## metS methionine--tRNA ligase in Haloferax volcanii [HVO_0809]

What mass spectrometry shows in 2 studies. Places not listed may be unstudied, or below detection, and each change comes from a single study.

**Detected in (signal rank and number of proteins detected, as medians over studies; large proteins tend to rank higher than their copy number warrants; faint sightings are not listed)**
- cultured cells — no. 55 of 2200 (1 study)

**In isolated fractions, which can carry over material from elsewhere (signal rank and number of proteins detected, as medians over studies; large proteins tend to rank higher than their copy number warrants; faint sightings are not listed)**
- cultured cells, soluble fraction — no. 150 of 2200 (1 study)
- cultured cells, membranes — no. 300 of 2200 (1 study)